== 4-Guanidinobutanoic acid (entries 1 to 151 of 302) ==

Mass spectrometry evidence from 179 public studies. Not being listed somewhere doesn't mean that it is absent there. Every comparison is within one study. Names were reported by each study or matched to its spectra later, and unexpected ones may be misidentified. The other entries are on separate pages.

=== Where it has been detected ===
- blood plasma (Homo sapiens) [15 studies]
- blood serum (Mus musculus) [13 studies]
- blood serum (Homo sapiens) [11 studies]
- liver (Mus musculus) [9 studies]
- feces (Homo sapiens) [8 studies]
- urine (Homo sapiens) [7 studies]
- blood plasma (Mus musculus) [7 studies]
- feces (Mus musculus) [7 studies]
- cecal contents (Mus musculus) [6 studies]
- hippocampus (Rattus norvegicus) [4 studies]
- feces (microbial community with Homo sapiens) [4 studies]
- kidney (Mus musculus) [3 studies]
- skeletal muscle (Bos taurus) [2 studies]
- blood serum (Canis lupus familiaris) [2 studies]
- brain (Mus musculus) [2 studies]
- CD8 T cells (Mus musculus) [2 studies]
- lung (Mus musculus) [2 studies]
- urine (Mus musculus) [2 studies]
- urine (Mus musculus with Clostridium sporogenes) [2 studies]
- cecum (Mus musculus) [2 studies]
- heart (Mus musculus) [2 studies]
- colon contents (Mus musculus) [2 studies]
- hypothalamus (Rattus norvegicus) [2 studies]
- liver (Rattus norvegicus) [2 studies]
- right ventricle (Rattus norvegicus) [2 studies]
- edible part (Allium cepa) [1 study]
- edible part (Allium sativum) [1 study]
- whole animal (Aphaenogaster picea) [1 study]
- whole plant (Arabidopsis thaliana) [1 study]
- seedling (Arabidopsis thaliana) [1 study]
- cultured cells (Bacteroides fragilis) [1 study]
- cultured cells (Bacteroides thetaiotaomicron) [1 study]
- edible part (Beta vulgaris) [1 study]
- uterine fluid (Bos taurus) [1 study]
- L1 larva (Caenorhabditis elegans) [1 study]
- dark tea (Camellia sinensis) [1 study]
- plant tissue (Camellia sinensis) [1 study]
- cultured cells (Candida albicans) [1 study]
- MDCK cells (Canis lupus familiaris) [1 study]
- blood plasma (Canis lupus familiaris) [1 study]
- blood plasma (Capra hircus) [1 study]
- milk (Capra hircus) [1 study]
- edible part (Capsicum annuum) [1 study]
- protonema (Ceratodon purpureus) [1 study]
- edible part (Cicer arietinum) [1 study]
- plant tissue (Coptis chinensis) [1 study]
- mixed tissues (Crataegus pinnatifida) [1 study]
- plant tissue (Cycas revoluta) [1 study]
- root (Cynodon transvaalensis with Belonolaimus longicaudatus) [1 study]
- plant extract (Cyrtopodium glutiniferum) [1 study]
- larva (Danio rerio) [1 study]
- brain (Danio rerio) [1 study]
- eye (Danio rerio) [1 study]
- fin (Danio rerio) [1 study]
- heart (Danio rerio) [1 study]
- intestine (Danio rerio) [1 study]
- liver (Danio rerio) [1 study]
- muscle (Danio rerio) [1 study]
- blood serum (Danio rerio) [1 study]
- edible part (Daucus carota) [1 study]
- head (Drosophila melanogaster) [1 study]
- edible part (Fragaria x ananassa) [1 study]
- edible part (Glycine max) [1 study]
- PLC cells (Homo sapiens) [1 study]
- tibia (Homo sapiens) [1 study]
- cord blood serum (Homo sapiens) [1 study]
- scalp (Homo sapiens) [1 study]
- AML cell lines (Homo sapiens) [1 study]
- pancreatic cyst fluid (Homo sapiens) [1 study]
- HT-29 cells (Homo sapiens) [1 study]
- breast milk (Homo sapiens) [1 study]
- saliva (Homo sapiens) [1 study]
- blood serum (Homo sapiens with Plasmodium falciparum) [1 study]
- liver (Homo sapiens) [1 study]
- HK-2 cells (Homo sapiens) [1 study]
- 786-O cells (Homo sapiens) [1 study]
- 786-M1A cells (Homo sapiens) [1 study]
- 786-M2A cells (Homo sapiens) [1 study]
- HOG cells (Homo sapiens) [1 study]
- blood (Homo sapiens) [1 study]
- neutrophils (Homo sapiens) [1 study]
- thyroid (Homo sapiens) [1 study]
- fallopian tube epithelial cells (Homo sapiens) [1 study]
- ovarian cancer cells (Homo sapiens) [1 study]
- cerebrospinal fluid (Homo sapiens) [1 study]
- U2OS cells (Homo sapiens) [1 study]
- lymphoblastoid cells (Homo sapiens) [1 study]
- HEK293 cells (Homo sapiens) [1 study]
- A549 cells (Homo sapiens) [1 study]
- CAR-T cells (Homo sapiens) [1 study]
- clear cell renal cell carcinoma (Homo sapiens) [1 study]
- kidney (Homo sapiens) [1 study]
- cerebellum (Homo sapiens) [1 study]
- lymphoblastoid cell lines (Homo sapiens) [1 study]
- neural progenitor cells (Homo sapiens) [1 study]
- iPSC-derived neural progenitor cells (Homo sapiens) [1 study]
- iPSC-derived forebrain neurons (Homo sapiens) [1 study]
- iPSC-derived forebrain excitatory neurons (Homo sapiens) [1 study]
- cultured cells (Komagataella phaffii) [1 study]
- edible part (Lactuca sativa) [1 study]
- cecal contents (Mesocricetus auratus) [1 study]
- gut (Mus musculus) [1 study]
- retina (Mus musculus) [1 study]
- duodenum content (Mus musculus) [1 study]
- small intestinal content (Mus musculus) [1 study]
- bone marrow (Mus musculus) [1 study]
- hindbrain (Mus musculus) [1 study]
- feces (Mus musculus with Bacteroides acidifaciens) [1 study]
- feces (Mus musculus with Clostridia) [1 study]
- feces (Mus musculus with Escherichia coli) [1 study]
- cecal contents (Mus musculus with Clostridioides difficile) [1 study]
- cecal contents (Mus musculus with Bacteroides thetaiotaomicron with Collinsella aerofaciens with Eubacterium rectale with Parabacteroides distasonis with Edwardsiella tarda) [1 study]
- cecal contents (Mus musculus with Bacteroides thetaiotaomicron with Collinsella aerofaciens with Eubacterium rectale with Parabacteroides distasonis with Edwardsiella tarda with Clostridium sporogenes) [1 study]
- cecal contents (Mus musculus with Bacteroides thetaiotaomicron) [1 study]
- cecal contents (Mus musculus with Clostridium sporogenes) [1 study]
- cecal contents (Mus musculus with Citrobacter portucalensis) [1 study]
- feces (Mus musculus with Bacteroides thetaiotaomicron with Collinsella aerofaciens with Eubacterium rectale with Parabacteroides distasonis with Edwardsiella tarda) [1 study]
- feces (Mus musculus with Bacteroides thetaiotaomicron with Collinsella aerofaciens with Eubacterium rectale with Parabacteroides distasonis with Edwardsiella tarda with Clostridium sporogenes) [1 study]
- feces (Mus musculus with Bacteroides thetaiotaomicron) [1 study]
- feces (Mus musculus with Clostridium sporogenes) [1 study]
- feces (Mus musculus with Anaerostipes sp.) [1 study]
- feces (Mus musculus with Citrobacter portucalensis) [1 study]
- blood serum (Mus musculus with Anaerostipes sp.) [1 study]
- blood serum (Mus musculus with Citrobacter portucalensis) [1 study]
- urine (Mus musculus with Bacteroides thetaiotaomicron with Collinsella aerofaciens with Eubacterium rectale with Parabacteroides distasonis with Edwardsiella tarda) [1 study]
- urine (Mus musculus with Bacteroides thetaiotaomicron with Collinsella aerofaciens with Eubacterium rectale with Parabacteroides distasonis with Edwardsiella tarda with Clostridium sporogenes) [1 study]
- urine (Mus musculus with Bacteroides thetaiotaomicron) [1 study]
- urine (Mus musculus with Anaerostipes sp.) [1 study]
- urine (Mus musculus with Citrobacter portucalensis) [1 study]
- blood serum (Mus musculus with Bacteroides thetaiotaomicron) [1 study]
- blood serum (Mus musculus with Clostridium sporogenes) [1 study]
- blood plasma (Mus musculus with Plasmodium chabaudi) [1 study]
- CD4+ T cells (Mus musculus) [1 study]
- cecum (Mus musculus with Escherichia coli) [1 study]
- cecum (Mus musculus with microbial community) [1 study]
- intestinal epithelial cells (Mus musculus) [1 study]
- hypothalamus neurons (Mus musculus) [1 study]
- macrophages (Mus musculus) [1 study]
- cultured kidney cells (Mus musculus) [1 study]
- small intestine (Mus musculus) [1 study]
- embryonic liver (Mus musculus) [1 study]
- embryonic cerebrospinal fluid (Mus musculus) [1 study]
- frontal cortex (Mus musculus) [1 study]
- colon mucosa (Mus musculus) [1 study]
- extraocular muscle (Mus musculus) [1 study]
- quadriceps muscle (Mus musculus) [1 study]
- stomach contents (Mus musculus) [1 study]
- proximal small intestine contents (Mus musculus) [1 study]
- mid small intestine contents (Mus musculus) [1 study]
- distal small intestine contents (Mus musculus) [1 study]
- bronchoalveolar lavage fluid (Mus musculus) [1 study]